## wu:fb66f08 (Thyroxine-binding globulin), Danio rerio [A0A8M1NHL5]

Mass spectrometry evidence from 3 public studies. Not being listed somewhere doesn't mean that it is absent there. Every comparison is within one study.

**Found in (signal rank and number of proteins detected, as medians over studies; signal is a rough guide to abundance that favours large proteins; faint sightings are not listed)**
liver; #620 of 5200 (1 study)
eye; #370 of 560 (1 study)
gastrointestinal tract; #1000 of 1700 (1 study)